APZ42_014224 (Glutathione S transferase E10), Daphnia magna [A0A162Q5W2]

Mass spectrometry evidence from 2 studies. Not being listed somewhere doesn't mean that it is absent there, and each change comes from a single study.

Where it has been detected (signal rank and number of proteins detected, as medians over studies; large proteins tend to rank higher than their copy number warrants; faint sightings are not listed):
- whole body; no. 280 of 4400 (1 study)
- whole organism; no. 220 of 2300 (1 study)
- gut; no. 1100 of 5000 (1 study)